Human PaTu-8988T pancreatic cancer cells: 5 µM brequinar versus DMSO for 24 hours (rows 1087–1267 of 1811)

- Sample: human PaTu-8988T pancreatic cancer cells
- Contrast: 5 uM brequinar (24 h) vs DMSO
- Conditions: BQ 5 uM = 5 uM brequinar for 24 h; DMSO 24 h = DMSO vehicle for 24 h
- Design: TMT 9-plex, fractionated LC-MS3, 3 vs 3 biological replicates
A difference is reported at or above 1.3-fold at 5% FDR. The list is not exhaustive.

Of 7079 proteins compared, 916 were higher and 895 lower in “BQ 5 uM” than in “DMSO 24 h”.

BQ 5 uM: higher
{"gene": "TMEM30A", "description": "Cell cycle control protein 50A", "fold": "1.4x", "consistent_replicates": "3/3"}
{"gene": "FAM120B", "description": "Constitutive coactivator of peroxisome proliferator-activated receptor gamma", "fold": "1.4x", "consistent_replicates": "3/3"}
{"gene": "ECHS1", "description": "Enoyl-CoA hydratase, mitochondrial", "fold": "1.4x", "consistent_replicates": "3/3"}
{"gene": "ICMT", "description": "Protein-S-isoprenylcysteine O-methyltransferase", "fold": "1.4x", "consistent_replicates": "3/3"}
{"gene": "CTR9", "description": "RNA polymerase-associated protein CTR9 homolog", "fold": "1.4x", "consistent_replicates": "3/3"}
{"gene": "PLBD1", "description": "Phospholipase B-like 1", "fold": "1.4x", "consistent_replicates": "3/3"}
{"gene": "PRRC2B", "description": "Protein PRRC2B", "fold": "1.4x", "consistent_replicates": "3/3"}
{"gene": "HADHB", "description": "Trifunctional enzyme subunit beta, mitochondrial", "fold": "1.4x", "consistent_replicates": "3/3"}
{"gene": "ITGAV", "description": "Integrin alpha-V", "fold": "1.4x", "consistent_replicates": "3/3"}
{"gene": "PGGHG", "description": "Protein-glucosylgalactosylhydroxylysine glucosidase", "fold": "1.4x", "consistent_replicates": "3/3"}
{"gene": "CCDC134", "description": "Coiled-coil domain-containing protein 134", "fold": "1.4x", "consistent_replicates": "3/3"}
{"gene": "WDFY1", "description": "WD repeat and FYVE domain-containing protein 1", "fold": "1.4x", "consistent_replicates": "3/3"}
{"gene": "COX11", "description": "Cytochrome c oxidase assembly protein COX11, mitochondrial", "fold": "1.4x", "consistent_replicates": "3/3"}
{"gene": "VAMP5", "description": "Vesicle-associated membrane protein 5", "fold": "1.4x", "consistent_replicates": "3/3"}
{"gene": "CENPC", "description": "Centromere protein C", "fold": "1.4x", "consistent_replicates": "3/3"}
{"gene": "VDAC3", "description": "Non-selective voltage-gated ion channel VDAC3", "fold": "1.4x", "consistent_replicates": "3/3"}
{"gene": "GNS", "description": "N-acetylglucosamine-6-sulfatase", "fold": "1.4x", "consistent_replicates": "3/3"}
{"gene": "BPNT2", "description": "Golgi-resident adenosine 3',5'-bisphosphate 3'-phosphatase", "fold": "1.4x", "consistent_replicates": "3/3"}
{"gene": "ATP5ME", "description": "ATP synthase F(0) complex subunit e, mitochondrial", "fold": "1.4x", "consistent_replicates": "3/3"}
{"gene": "ATP1B1", "description": "Sodium/potassium-transporting ATPase subunit beta-1", "fold": "1.4x", "consistent_replicates": "3/3"}
{"gene": "LPGAT1", "description": "Acyl-CoA:lysophosphatidylglycerol acyltransferase 1", "fold": "1.4x", "consistent_replicates": "3/3"}
{"gene": "SLC25A25", "description": "Mitochondrial adenyl nucleotide antiporter SLC25A25", "fold": "1.4x", "consistent_replicates": "3/3"}
{"gene": "RHOT2", "description": "Mitochondrial Rho GTPase 2", "fold": "1.4x", "consistent_replicates": "3/3"}
{"gene": "SCARB2", "description": "Lysosome membrane protein 2", "fold": "1.4x", "consistent_replicates": "3/3"}
{"gene": "AGK", "description": "Acylglycerol kinase, mitochondrial", "fold": "1.4x", "consistent_replicates": "3/3"}
{"gene": "NAGA", "description": "Alpha-N-acetylgalactosaminidase", "fold": "1.4x", "consistent_replicates": "3/3"}
{"gene": "GLUD1", "description": "Glutamate dehydrogenase 1, mitochondrial", "fold": "1.4x", "consistent_replicates": "3/3"}
{"gene": "ECE1", "description": "Endothelin-converting enzyme 1", "fold": "1.4x", "consistent_replicates": "3/3"}
{"gene": "DNASE2", "description": "Deoxyribonuclease-2-alpha", "fold": "1.4x", "consistent_replicates": "3/3"}
{"gene": "SUV39H1", "description": "Histone-lysine N-methyltransferase SUV39H1", "fold": "1.4x", "consistent_replicates": "3/3"}
{"gene": "TAP1", "description": "Antigen peptide transporter 1", "fold": "1.4x", "consistent_replicates": "3/3"}
{"gene": "HADH", "description": "Hydroxyacyl-coenzyme A dehydrogenase, mitochondrial", "fold": "1.4x", "consistent_replicates": "3/3"}
{"gene": "LPCAT2", "description": "Lysophosphatidylcholine acyltransferase 2", "fold": "1.4x", "consistent_replicates": "3/3"}
{"gene": "SLC39A6", "description": "Zinc transporter ZIP6", "fold": "1.4x", "consistent_replicates": "3/3"}
{"gene": "SUCO", "description": "SUN domain-containing ossification factor", "fold": "1.4x", "consistent_replicates": "3/3"}
{"gene": "GLB1", "description": "Beta-galactosidase", "fold": "1.4x", "consistent_replicates": "3/3"}
{"gene": "CEMIP2", "description": "Cell surface hyaluronidase CEMIP2", "fold": "1.4x", "consistent_replicates": "3/3"}
{"gene": "FKBP8", "description": "Peptidyl-prolyl cis-trans isomerase FKBP8", "fold": "1.4x", "consistent_replicates": "3/3"}
{"gene": "TMED4", "description": "Transmembrane emp24 domain-containing protein 4", "fold": "1.4x", "consistent_replicates": "3/3"}
{"gene": "LETM1", "description": "Mitochondrial proton/calcium exchanger protein", "fold": "1.4x", "consistent_replicates": "3/3"}
{"gene": "CENPQ", "description": "Centromere protein Q", "fold": "1.4x", "consistent_replicates": "3/3"}
{"gene": "TPM1", "description": "Tropomyosin alpha-1 chain", "fold": "1.4x", "consistent_replicates": "3/3"}
{"gene": "OGDH", "description": "2-oxoglutarate dehydrogenase complex component E1", "fold": "1.4x", "consistent_replicates": "3/3"}
{"gene": "RPRD1A", "description": "Regulation of nuclear pre-mRNA domain-containing protein 1A", "fold": "1.4x", "consistent_replicates": "3/3"}
{"gene": "INPP5K", "description": "Inositol polyphosphate 5-phosphatase K", "fold": "1.4x", "consistent_replicates": "3/3"}
{"gene": "ATP5PD", "description": "ATP synthase peripheral stalk subunit d, mitochondrial", "fold": "1.4x", "consistent_replicates": "3/3"}
{"gene": "ADAR", "description": "Double-stranded RNA-specific adenosine deaminase", "fold": "1.4x", "consistent_replicates": "3/3"}
{"gene": "GALC", "description": "Galactocerebrosidase", "fold": "1.4x", "consistent_replicates": "3/3"}
{"gene": "P4HB", "description": "Protein disulfide-isomerase", "fold": "1.4x", "consistent_replicates": "3/3"}
{"gene": "TNRC18", "description": "Trinucleotide repeat-containing gene 18 protein", "fold": "1.4x", "consistent_replicates": "3/3"}
{"gene": "ALDH1B1", "description": "Aldehyde dehydrogenase X, mitochondrial", "fold": "1.4x", "consistent_replicates": "3/3"}
{"gene": "ATP5PB", "description": "ATP synthase peripheral stalk subunit b, mitochondrial", "fold": "1.4x", "consistent_replicates": "3/3"}
{"gene": "LMNA", "description": "Prelamin-A/C", "fold": "1.4x", "consistent_replicates": "3/3"}
{"gene": "ULK1", "description": "Serine/threonine-protein kinase ULK1", "fold": "1.4x", "consistent_replicates": "3/3"}
{"gene": "NHERF2", "description": "Na(+)/H(+) exchange regulatory cofactor NHE-RF2", "fold": "1.4x", "consistent_replicates": "3/3"}
{"gene": "PTK7", "description": "Inactive tyrosine-protein kinase 7", "fold": "1.4x", "consistent_replicates": "3/3"}
{"gene": "EFR3A", "description": "Protein EFR3 homolog A", "fold": "1.4x", "consistent_replicates": "3/3"}
{"gene": "RIDA", "description": "2-iminobutanoate/2-iminopropanoate deaminase", "fold": "1.4x", "consistent_replicates": "3/3"}
{"gene": "ACAA2", "description": "3-ketoacyl-CoA thiolase, mitochondrial", "fold": "1.4x", "consistent_replicates": "3/3"}
{"gene": "PREPL", "description": "Prolyl endopeptidase-like", "fold": "1.4x", "consistent_replicates": "3/3"}
{"gene": "SPTY2D1", "description": "Protein SPT2 homolog", "fold": "1.4x", "consistent_replicates": "3/3"}
{"gene": "CCDC97", "description": "Coiled-coil domain-containing protein 97", "fold": "1.4x", "consistent_replicates": "3/3"}
{"gene": "PYCR2", "description": "Pyrroline-5-carboxylate reductase 2", "fold": "1.4x", "consistent_replicates": "3/3"}
{"gene": "TCEAL4", "description": "Transcription elongation factor A protein-like 4", "fold": "1.4x", "consistent_replicates": "3/3"}
{"gene": "ATP5MG", "description": "ATP synthase F(0) complex subunit g, mitochondrial", "fold": "1.4x", "consistent_replicates": "3/3"}
{"gene": "ATP5PO", "description": "ATP synthase peripheral stalk subunit OSCP, mitochondrial", "fold": "1.4x", "consistent_replicates": "3/3"}
{"gene": "ACO2", "description": "Aconitate hydratase, mitochondrial", "fold": "1.4x", "consistent_replicates": "3/3"}
{"gene": "MYO1D", "description": "Unconventional myosin-Id", "fold": "1.4x", "consistent_replicates": "3/3"}
{"gene": "RNF166", "description": "E3 ubiquitin-protein ligase RNF166", "fold": "1.4x", "consistent_replicates": "3/3"}
{"gene": "PCNX3", "description": "Pecanex-like protein 3", "fold": "1.4x", "consistent_replicates": "3/3"}
{"gene": "DNLZ", "description": "DNL-type zinc finger protein", "fold": "1.4x", "consistent_replicates": "3/3"}
{"gene": "CTSA", "description": "Lysosomal protective protein", "fold": "1.4x", "consistent_replicates": "3/3"}
{"gene": "NDUFA12", "description": "NADH dehydrogenase [ubiquinone] 1 alpha subcomplex subunit 12", "fold": "1.4x", "consistent_replicates": "3/3"}
{"gene": "TPM3", "description": "Tropomyosin alpha-3 chain", "fold": "1.4x", "consistent_replicates": "3/3"}
{"gene": "PDP2", "description": "[Pyruvate dehydrogenase [acetyl-transferring]]-phosphatase 2, mitochondrial", "fold": "1.4x", "consistent_replicates": "3/3"}
{"gene": "HSD17B7", "description": "3-keto-steroid reductase/17-beta-hydroxysteroid dehydrogenase 7", "fold": "1.4x", "consistent_replicates": "3/3"}
{"gene": "HDGFL3", "description": "Hepatoma-derived growth factor-related protein 3", "fold": "1.4x", "consistent_replicates": "3/3"}
{"gene": "SUPT6H", "description": "Transcription elongation factor SPT6", "fold": "1.4x", "consistent_replicates": "3/3"}
{"gene": "DCUN1D3", "description": "DCN1-like protein 3", "fold": "1.4x", "consistent_replicates": "3/3"}
{"gene": "EVPL", "description": "Envoplakin", "fold": "1.4x", "consistent_replicates": "3/3"}
{"gene": "PDIA6", "description": "Protein disulfide-isomerase A6", "fold": "1.4x", "consistent_replicates": "3/3"}
{"gene": "TMED1", "description": "Transmembrane emp24 domain-containing protein 1", "fold": "1.4x", "consistent_replicates": "3/3"}
{"gene": "SAMD8", "description": "Sphingomyelin synthase-related protein 1", "fold": "1.4x", "consistent_replicates": "3/3"}
{"gene": "ASF1B", "description": "Histone chaperone ASF1B", "fold": "1.4x", "consistent_replicates": "3/3"}
{"gene": "TMEM214", "description": "Transmembrane protein 214", "fold": "1.4x", "consistent_replicates": "3/3"}
{"gene": "HSD17B4", "description": "Peroxisomal multifunctional enzyme type 2", "fold": "1.4x", "consistent_replicates": "3/3"}
{"gene": "KIAA0319L", "description": "Dyslexia-associated protein KIAA0319-like protein", "fold": "1.4x", "consistent_replicates": "3/3"}
{"gene": "RAB27A", "description": "Ras-related protein Rab-27A", "fold": "1.4x", "consistent_replicates": "3/3"}
{"gene": "NPTN", "description": "Neuroplastin", "fold": "1.4x", "consistent_replicates": "3/3"}
{"gene": "PON2", "description": "Serum paraoxonase/arylesterase 2", "fold": "1.4x", "consistent_replicates": "3/3"}

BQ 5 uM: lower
{"symbol": "RPS24", "protein_name": "Small ribosomal subunit protein eS24", "fold": "1.4x", "consistent_replicates": "3/3"}
{"symbol": "RPS21", "protein_name": "Small ribosomal subunit protein eS21", "fold": "1.4x", "consistent_replicates": "3/3"}
{"symbol": "SLU7", "protein_name": "Pre-mRNA-splicing factor SLU7", "fold": "1.4x", "consistent_replicates": "3/3"}
{"symbol": "SPATS2", "protein_name": "Spermatogenesis-associated serine-rich protein 2", "fold": "1.4x", "consistent_replicates": "3/3"}
{"symbol": "PPP2R1B", "protein_name": "Serine/threonine-protein phosphatase 2A 65 kDa regulatory subunit A beta isoform", "fold": "1.4x", "consistent_replicates": "3/3"}
{"symbol": "ZFP82", "protein_name": "Zinc finger protein 82 homolog", "fold": "1.4x", "consistent_replicates": "3/3"}
{"symbol": "RPL37A", "protein_name": "Large ribosomal subunit protein eL43", "fold": "1.4x", "consistent_replicates": "3/3"}
{"symbol": "SMARCAD1", "protein_name": "SWI/SNF-related matrix-associated actin-dependent regulator of chromatin subfamily A containing DEAD/H box 1", "fold": "1.4x", "consistent_replicates": "3/3"}
{"symbol": "RPL23", "protein_name": "Large ribosomal subunit protein uL14", "fold": "1.4x", "consistent_replicates": "3/3"}
{"symbol": "NEDD4L", "protein_name": "E3 ubiquitin-protein ligase NEDD4-like", "fold": "1.4x", "consistent_replicates": "3/3"}
{"symbol": "C7orf25", "protein_name": "UPF0415 protein C7orf25", "fold": "1.4x", "consistent_replicates": "3/3"}
{"symbol": "RNF138", "protein_name": "E3 ubiquitin-protein ligase RNF138", "fold": "1.4x", "consistent_replicates": "3/3"}
{"symbol": "EMG1", "protein_name": "Ribosomal RNA small subunit methyltransferase NEP1", "fold": "1.4x", "consistent_replicates": "3/3"}
{"symbol": "RPL12", "protein_name": "Large ribosomal subunit protein uL11", "fold": "1.4x", "consistent_replicates": "3/3"}
{"symbol": "DTWD2", "protein_name": "tRNA-uridine aminocarboxypropyltransferase 2", "fold": "1.4x", "consistent_replicates": "3/3"}
{"symbol": "NFATC3", "protein_name": "Nuclear factor of activated T-cells, cytoplasmic 3", "fold": "1.4x", "consistent_replicates": "3/3"}
{"symbol": "NMRK1", "protein_name": "Nicotinamide riboside kinase 1", "fold": "1.4x", "consistent_replicates": "3/3"}
{"symbol": "USP33", "protein_name": "Ubiquitin carboxyl-terminal hydrolase 33", "fold": "1.4x", "consistent_replicates": "3/3"}
{"symbol": "WDR6", "protein_name": "tRNA (34-2'-O)-methyltransferase regulator WDR6", "fold": "1.4x", "consistent_replicates": "3/3"}
{"symbol": "ELF1", "protein_name": "ETS-related transcription factor Elf-1", "fold": "1.4x", "consistent_replicates": "3/3"}
{"symbol": "YAF2", "protein_name": "YY1-associated factor 2", "fold": "1.4x", "consistent_replicates": "3/3"}
{"symbol": "KIF14", "protein_name": "Kinesin-like protein KIF14", "fold": "1.4x", "consistent_replicates": "3/3"}
{"symbol": "NDE1", "protein_name": "Nuclear distribution protein nudE homolog 1", "fold": "1.4x", "consistent_replicates": "3/3"}
{"symbol": "TRIP6", "protein_name": "Thyroid receptor-interacting protein 6", "fold": "1.4x", "consistent_replicates": "3/3"}
{"symbol": "ZFX", "protein_name": "Zinc finger X-chromosomal protein", "fold": "1.4x", "consistent_replicates": "3/3"}
{"symbol": "RPS10", "protein_name": "Small ribosomal subunit protein eS10", "fold": "1.4x", "consistent_replicates": "3/3"}
{"symbol": "SDAD1", "protein_name": "Protein SDA1 homolog", "fold": "1.4x", "consistent_replicates": "3/3"}
{"symbol": "SFR1", "protein_name": "Swi5-dependent recombination DNA repair protein 1 homolog", "fold": "1.4x", "consistent_replicates": "3/3"}
{"symbol": "RPS13", "protein_name": "Small ribosomal subunit protein uS15", "fold": "1.4x", "consistent_replicates": "3/3"}
{"symbol": "AHDC1", "protein_name": "Transcription factor Gibbin", "fold": "1.4x", "consistent_replicates": "3/3"}
{"symbol": "RPL11", "protein_name": "Large ribosomal subunit protein uL5", "fold": "1.4x", "consistent_replicates": "3/3"}
{"symbol": "MYC", "protein_name": "Myc proto-oncogene protein", "fold": "1.4x", "consistent_replicates": "3/3"}
{"symbol": "CNOT4", "protein_name": "CCR4-NOT transcription complex subunit 4", "fold": "1.4x", "consistent_replicates": "3/3"}
{"symbol": "HAUS8", "protein_name": "HAUS augmin-like complex subunit 8", "fold": "1.4x", "consistent_replicates": "3/3"}
{"symbol": "RPLP2", "protein_name": "Large ribosomal subunit protein P2", "fold": "1.4x", "consistent_replicates": "3/3"}
{"symbol": "ARHGAP29", "protein_name": "Rho GTPase-activating protein 29", "fold": "1.4x", "consistent_replicates": "3/3"}
{"symbol": "LATS1", "protein_name": "Serine/threonine-protein kinase LATS1", "fold": "1.4x", "consistent_replicates": "3/3"}
{"symbol": "FRA10AC1", "protein_name": "Protein FRA10AC1", "fold": "1.4x", "consistent_replicates": "3/3"}
{"symbol": "CNOT10", "protein_name": "CCR4-NOT transcription complex subunit 10", "fold": "1.4x", "consistent_replicates": "3/3"}
{"symbol": "EXO1", "protein_name": "Exonuclease 1", "fold": "1.4x", "consistent_replicates": "3/3"}
{"symbol": "CHPF2", "protein_name": "Chondroitin sulfate glucuronyltransferase", "fold": "1.4x", "consistent_replicates": "3/3"}
{"symbol": "TBC1D7", "protein_name": "TBC1 domain family member 7", "fold": "1.4x", "consistent_replicates": "3/3"}
{"symbol": "SLC6A9", "protein_name": "Sodium- and chloride-dependent glycine transporter 1", "fold": "1.4x", "consistent_replicates": "3/3"}
{"symbol": "PCM1", "protein_name": "Pericentriolar material 1 protein", "fold": "1.4x", "consistent_replicates": "3/3"}
{"symbol": "SAMD4A", "protein_name": "Protein Smaug homolog 1", "fold": "1.4x", "consistent_replicates": "3/3"}
{"symbol": "RLIG1", "protein_name": "RNA ligase 1", "fold": "1.4x", "consistent_replicates": "3/3"}
{"symbol": "DTWD1", "protein_name": "tRNA-uridine aminocarboxypropyltransferase 1", "fold": "1.4x", "consistent_replicates": "3/3"}
{"symbol": "CDK17", "protein_name": "Cyclin-dependent kinase 17", "fold": "1.4x", "consistent_replicates": "3/3"}
{"symbol": "RPL10", "protein_name": "Large ribosomal subunit protein uL16", "fold": "1.4x", "consistent_replicates": "3/3"}
{"symbol": "CPNE8", "protein_name": "Copine-8", "fold": "1.4x", "consistent_replicates": "3/3"}
{"symbol": "POP4", "protein_name": "Ribonuclease P protein subunit p29", "fold": "1.4x", "consistent_replicates": "3/3"}
{"symbol": "C18orf21", "protein_name": "UPF0711 protein C18orf21", "fold": "1.4x", "consistent_replicates": "3/3"}
{"symbol": "RPL37", "protein_name": "Large ribosomal subunit protein eL37", "fold": "1.4x", "consistent_replicates": "3/3"}
{"symbol": "RPL13", "protein_name": "Large ribosomal subunit protein eL13", "fold": "1.4x", "consistent_replicates": "3/3"}
{"symbol": "EIF4B", "protein_name": "Eukaryotic translation initiation factor 4B", "fold": "1.4x", "consistent_replicates": "3/3"}
{"symbol": "QNG1", "protein_name": "Queuosine 5'-phosphate N-glycosylase/hydrolase", "fold": "1.4x", "consistent_replicates": "3/3"}
{"symbol": "STK3", "protein_name": "Serine/threonine-protein kinase 3", "fold": "1.4x", "consistent_replicates": "3/3"}
{"symbol": "FTSJ1", "protein_name": "tRNA (cytidine(32)/guanosine(34)-2'-O)-methyltransferase", "fold": "1.4x", "consistent_replicates": "3/3"}
{"symbol": "MID1IP1", "protein_name": "Mid1-interacting protein 1", "fold": "1.4x", "consistent_replicates": "3/3"}
{"symbol": "NDFIP1", "protein_name": "NEDD4 family-interacting protein 1", "fold": "1.4x", "consistent_replicates": "3/3"}
{"symbol": "RPS9", "protein_name": "Small ribosomal subunit protein uS4", "fold": "1.4x", "consistent_replicates": "3/3"}
{"symbol": "RPL27", "protein_name": "Large ribosomal subunit protein eL27", "fold": "1.4x", "consistent_replicates": "3/3"}
{"symbol": "RC3H1", "protein_name": "Roquin-1", "fold": "1.4x", "consistent_replicates": "3/3"}
{"symbol": "RPS25", "protein_name": "Small ribosomal subunit protein eS25", "fold": "1.4x", "consistent_replicates": "3/3"}
{"symbol": "MLLT3", "protein_name": "Protein AF-9", "fold": "1.4x", "consistent_replicates": "3/3"}
{"symbol": "DOCK4", "protein_name": "Dedicator of cytokinesis protein 4", "fold": "1.4x", "consistent_replicates": "3/3"}
{"symbol": "NAA25", "protein_name": "N-alpha-acetyltransferase 25, NatB auxiliary subunit", "fold": "1.4x", "consistent_replicates": "3/3"}
{"symbol": "SERPINB9", "protein_name": "Serpin B9", "fold": "1.4x", "consistent_replicates": "3/3"}
{"symbol": "ANKRD50", "protein_name": "Ankyrin repeat domain-containing protein 50", "fold": "1.4x", "consistent_replicates": "3/3"}
{"symbol": "DDX54", "protein_name": "ATP-dependent RNA helicase DDX54", "fold": "1.4x", "consistent_replicates": "3/3"}
{"symbol": "APAF1", "protein_name": "Apoptotic protease-activating factor 1", "fold": "1.4x", "consistent_replicates": "3/3"}
{"symbol": "ATRN", "protein_name": "Attractin", "fold": "1.4x", "consistent_replicates": "3/3"}
{"symbol": "PIAS1", "protein_name": "E3 SUMO-protein ligase PIAS1", "fold": "1.4x", "consistent_replicates": "3/3"}
{"symbol": "FER", "protein_name": "Tyrosine-protein kinase Fer", "fold": "1.4x", "consistent_replicates": "3/3"}
{"symbol": "KCTD3", "protein_name": "BTB/POZ domain-containing protein KCTD3", "fold": "1.4x", "consistent_replicates": "3/3"}
{"symbol": "CARS1", "protein_name": "Cysteine--tRNA ligase, cytoplasmic", "fold": "1.4x", "consistent_replicates": "3/3"}
{"symbol": "R3HDM1", "protein_name": "R3H domain-containing protein 1", "fold": "1.4x", "consistent_replicates": "3/3"}
{"symbol": "NOP16", "protein_name": "Nucleolar protein 16", "fold": "1.4x", "consistent_replicates": "3/3"}
{"symbol": "CPAP", "protein_name": "Centrosomal P4.1-associated protein", "fold": "1.4x", "consistent_replicates": "3/3"}
{"symbol": "MVB12B", "protein_name": "Multivesicular body subunit 12B", "fold": "1.4x", "consistent_replicates": "3/3"}
{"symbol": "CNOT1", "protein_name": "CCR4-NOT transcription complex subunit 1", "fold": "1.4x", "consistent_replicates": "3/3"}
{"symbol": "TRAPPC13", "protein_name": "Trafficking protein particle complex subunit 13", "fold": "1.4x", "consistent_replicates": "3/3"}
{"symbol": "ODF2", "protein_name": "Outer dense fiber protein 2", "fold": "1.4x", "consistent_replicates": "3/3"}
{"symbol": "KLF16", "protein_name": "Krueppel-like factor 16", "fold": "1.4x", "consistent_replicates": "3/3"}
{"symbol": "NSUN3", "protein_name": "tRNA (cytosine(34)-C(5))-methyltransferase, mitochondrial", "fold": "1.4x", "consistent_replicates": "3/3"}
{"symbol": "SKA1", "protein_name": "SKA complex subunit 1", "fold": "1.4x", "consistent_replicates": "3/3"}
{"symbol": "NIN", "protein_name": "Ninein", "fold": "1.4x", "consistent_replicates": "3/3"}
{"symbol": "ILRUN", "protein_name": "Protein ILRUN", "fold": "1.4x", "consistent_replicates": "3/3"}
{"symbol": "SNX29", "protein_name": "Sorting nexin-29", "fold": "1.4x", "consistent_replicates": "3/3"}
{"symbol": "RPS27", "protein_name": "Small ribosomal subunit protein eS27", "fold": "1.4x", "consistent_replicates": "3/3"}
{"symbol": "EEF1G", "protein_name": "Elongation factor 1-gamma", "fold": "1.4x", "consistent_replicates": "3/3"}